aldoab – Fructose-bisphosphate aldolase in Danio rerio

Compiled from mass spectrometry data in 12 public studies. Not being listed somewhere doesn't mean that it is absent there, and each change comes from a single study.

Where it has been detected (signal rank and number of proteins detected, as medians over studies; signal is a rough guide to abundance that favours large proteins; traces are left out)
- heart atrium — no. 14 of 830 (1 study)
- larval trunk — no. 62 of 5700 (1 study)
- atrium — no. 76 of 5300 (1 study)
- ventricle — no. 99 of 5000 (1 study)
- PAC2 cells — no. 260 of 6400 (1 study)
- heart — no. 120 of 1200 (1 study)
- heart ventricle — no. 85 of 440 (1 study)
- larva — no. 240 of 1300 (1 study)
- embryo — no. 220 of 1000 (2 studies, 42 to 400)
- eye — no. 700 of 2700 (1 study)
- sperm — no. 3300 of 4700 (1 study)

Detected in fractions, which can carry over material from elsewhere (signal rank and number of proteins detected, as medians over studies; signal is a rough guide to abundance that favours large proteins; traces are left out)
- skeletal muscle, mitochondria — no. 290 of 1100 (1 study)

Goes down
- day 28 (late stationary phase) vs day 4 (early exponential phase), in zebrafish PAC2 embryonic cell line cultured cells: 3-fold (n=3)